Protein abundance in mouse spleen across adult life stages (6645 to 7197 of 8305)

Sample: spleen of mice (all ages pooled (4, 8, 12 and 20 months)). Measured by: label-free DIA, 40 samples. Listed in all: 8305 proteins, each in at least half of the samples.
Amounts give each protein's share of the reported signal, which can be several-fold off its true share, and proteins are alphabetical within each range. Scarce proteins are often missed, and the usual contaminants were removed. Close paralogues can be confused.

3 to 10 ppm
2410004B18Rik
2700097O09Rik
Abca1
Abca12
Abca3
Abcc9
Abcd4
Abl2
Abt1
Acot1
Actr8
Acvrl1
Adat3
Adgrl2
Ag2
Ago3
Akna
Akr1c19
Aktip
Aldh1a2
Aldh1l2
Aldh8a1
Alg13
Alkbh6
Alpl
Ammecr1l
Anapc16
Ankib1
Ap4e1
Aph1a
Arfip2
Arhgap23
Arhgap24
Arl14ep
Arrdc1
Arsg
Arxes1/Arxes2
Aspa
Atp2b2
Atp9b
Atpaf1
B3glct
Bach2
Banp
Bap1
Bcl11b
Bcl2l11
Bcl9l
Bet1l
Bhlha15
Brd9
Brpf3
Btg1
C2cd2
C7
C9orf72
Caap1
Camsap2
Capn9
Carmil1
Cbx8
Ccdc102a
Ccdc117
Ccdc69
Ccdc86
Ccdc91
Ccndbp1
Ccnl1
Ccnl2
Ccpg1
Cd86
Cdh17
Cdk12
Cdt1
Cemip2
Cep350
Cep97
Cerk
Cfhr1
Cgnl1
Chchd7
Chd1
Chtf18
Cks2
Clasrp
Clec10a
Cnksr3
Cnot4
Coa5
Coil
Cox16
Cox6a2
Cpb2
Cracd
Cript
Crmp1
Crtap
Csgalnact2
Cstdc4
Cyb5d2
Cyp4v2
D030056L22Rik
Dcun1d2
Dda1
Ddb2
Ddx10
Depdc5
Dgkq
Dhps
Dhx35
Diaph3
Dicer1
Dip2a
Dnase1l3
Dnmbp
Dock9
Dop1a
Dtnb
Dtx2
Dusp12
Edem2
Eif1ad
Elf2
Elp5
Epc1
Epg5
Ephb2
Ercc1
Erg
Esco1
Esf1
Etv3
Ezh2
Fam104a
Fam118b
Fam151b
Fam169b
Fam234a
Fastkd5
Fbn2
Fbxl15
Fbxo42
Fchsd1
Fer
Flywch1
Fnbp1l
Fndc3b
Foxj2
Foxn3
Fuca2
Fut11
Gas7
Gatb
Gemin6
Get1
Gid4
Gins3
Gins4
Glipr1
Gm43218
Gm4951
Gna14
Golim4
Gpat3
Gpat4
Gpc4
Gpr180
Gpr89
Gprin3
Grhl2
Grid2
Gse1
Gzmb
H1f10
Hacl1
Haus4
Helz
Hivep2
Hlcs
Hmces
Hmg20b
Hsf1
Hyal2
Idnk
Ift20
Ighmbp2
Ighv1-11
Ighv1-39
Ighv1-47
Ighv8-8
Igkv3-1
Il17ra
Il1rn
Inmt
Ints15
Itga7
Itm2c
Itpkb
Jmjd7
Josd2
Junb
Kansl2
Kansl3
Kbtbd4
Kctd14
Kdm4a
Kel
Kif16b
Kirrel1
Kmt2b
L3mbtl3
Lbp
Lhfpl6
Lias
Limk1
Lin9
Lipt2
Llgl2
Lonp2
Loxl1
Lrrc1
Lrrc41
Lsm14b
Mafk
Maged1
Man2a2
Manea
Map3k7
Map4k5
Mapk11
Mapk7
Matk
Mblac1
Mblac2
Med13
Med15
Med29
Mettl2
Mfsd6
Mgat5
Mgl2
Mgp
Mief1
Mkrn2
Mlh1
Mllt6
Mmab
Mnt
Mphosph8
Mpp7
Mppe1
Mrm1
Mrpl20
Mrpl48
Mrpl54
Mrps12
Mrps18c
Mrtfa
Msantd2
Mtatp6
Mtf2
Mturn
Mustn1
Mvb12b
Myct1
Myh4
Myo7a
Myo9a
Myoz3
Myrf
Nab2
Naf1
Ncoa1
Ncoa4
Nf1
Nf2
Nfam1
Nfic
Nfrkb
Nfx1
Nlrc4
Nmnat1
Noa1
Nol12
Nol3
Nprl3
Nradd
Nsrp1
Nsun6
Nt5dc2
Nt5dc3
Nudt18
Nudt7
Odf2
Orc2
Orc4
Osbpl3
Osmr
Ig alpha chain C region (P01878)
P2ry12
Pacs2
Papln
Pcdh1
Pdcd2l
Pdf
Pear1
Pex7
Phactr1
Phactr2
Pheta2
Phkg2
Phldb1
Phldb2
Pibf1
Pid1
Pign
Pigo
Pik3c2a
Pik3r2
Pisd
Pkd2
Pknox1
Plekhg2
Pmf1
Pmvk
Podxl
Polr1e
Polr1h
Polr3b
Ppp3cc
Prkci
Prkd1
Prkx
Proser2
Psen1
Ptprm
UPF0449 protein C19orf25 homolog (Q9D7E4)
Rab11fip2
Rab28
Rab44
Rab4a
Rad54l2
Ralbp1
Rasal2
Rb1cc1
Rbm4
Rbm45
Rbms3
Rc3h1
Rcbtb1
Rcbtb2
Reep4
Rhod
Rint1
Rit1
Rpain
Rsrp1
Rtn2
Scarf1
Sco2
Sdhaf2
Sdk2
Serpinb9b
Sesn3
Setd2
Sh3bp4
Shfl
Shkbp1
Shpk
Sirt5
Skt
Slbp
Slc15a3
Slc17a5
Slc1a3
Slc25a32
Slc25a40
Slc2a6
Slc31a1
Slc35e1
Slc36a1
Slc38a10
Slc39a10
Slc4a7
Smcr8
Smdt1
Smim12
Snx25
Sowahc
Spata13
Spice1
Spryd7
Srf
Star
Stfa2
Stk11
Stk38l
Strada
Svep1
Svip
Swi5
Syn2
Tada2b
Tada3
Taf11
Taf2
Taf8
Taok2
Tarbp1
Tbc1d23
Tbc1d8
Tbx21
Tdrp
Tent2
Tent4b
Tep1
Tex30
Tgfbr1
Tgfbrap1
Tmc8
Tmem186
Tmem41b
Tmem9b
Tmf1
Trappc14
Trim10
Trim26
Trim30d
Trim32
Trim59
Trmu
Trpc6
Tsc1
Tsc22d2
Tspan2
Tspan8
Ttc7b
Txnrd3
Tyw3
Ube3b
Ubr3
Unc5cl
Uox
Upf3a
Urm1
Usp16
Usp34
Wbp4
Wwox
Wwp1
Xrcc4
Yipf6
Zc3h7a
Zer1
Zfp362
Zfp62
Zfpm1
Zfyve26
Zrsr2/Zrsr2-ps1

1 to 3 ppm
Agt
Ahdc1
Ank2
Ap5z1
Arap3
Atf2
Atl1
Ccsap
Cep120
Cfhr2
Chek2
Clcn3
Clec16a
Clec4g
Cntrob
Csnk1g2
Dst
Dus2
Ebag9
Fbxo28
Fbxo38
Foxo3
Frmd4a
Gatad1
Gja1
Gpihbp1
Gtpbp8
Hcfc2
Hif1an
Htra1
Ighv1-77
Ighv10-3
Ighv9-1
Itpk1
Kmt2a
Kmt5c
Lpcat4
Mat1a
Mcee
Med6
Mmrn2
Mocos
N4bp1
Nadsyn1
Natd1
Ncaph2
Ncoa7
Ndufaf5
Nenf
Nme4
Nthl1
Nusap1
Pet117
Pir
Plcl1
Pld1
Plekhh2
Pms1
Pnliprp2
Poll
Prmt6
Prmt7
Ptpmt1
Ptpro
Rab38
Ramp2
Rmdn2
Rnf141
Rtn4ip1
Sap30l
Scarf2
Sdc1
Setx
Sh3pxd2b
Slc25a30
Slc41a3
Slc7a2
Smpd1
Sparcl1
Stard3
Supt20h
Syt1
Tbc1d20
Thbs2
Tlr12
Trim27
Trmt11
Txndc15
Ucp2
Uqcc1
Zbtb14
Znf263
Znf771
Zscan26